**TG 22:6_38:5**

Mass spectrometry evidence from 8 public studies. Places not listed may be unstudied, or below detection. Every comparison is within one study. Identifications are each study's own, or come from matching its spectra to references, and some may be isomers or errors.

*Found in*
* blood plasma (Homo sapiens)	2 studies
* liver (Mus musculus)	2 studies
* A549 cells (Homo sapiens)	1 study
* liver tumor (Mus musculus)	1 study
* pancreatic tumor cancer cells (Mus musculus)	1 study

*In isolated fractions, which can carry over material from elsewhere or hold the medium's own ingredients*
* SH-SY5Y cells, endolysosomes (Homo sapiens)	1 study

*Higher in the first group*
* human A549 lung cancer cells with doxycycline-inducible NRF2 shRNA and rescue construct | doxycycline vs no doxycycline, luciferase construct | 1.5x (n=4)
* bone marrow-derived macrophages from male C57BL/6J mice | TLR3 ligand (48 h) vs no ligand, both preloaded with acetylated LDL | 4.5x (n=4)
* bone marrow-derived macrophages from male C57BL/6J mice | TLR4 ligand (48 h) vs no ligand, both preloaded with acetylated LDL | 6.8x (n=4)
* bone marrow-derived macrophages from male C57BL/6J mice | TLR7 ligand (48 h) vs no ligand, both preloaded with acetylated LDL | 6.1x (n=4)
* liver of adult male C57BL/6N mice | high fat diet vs control diet, both PBS injected | 11x (n=4)

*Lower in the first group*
* human A549 lung cancer cells with doxycycline-inducible NRF2 shRNA and rescue construct | NRF2 Neh4,5 mutant vs luciferase construct, both with doxycycline | 1.5x (n=4)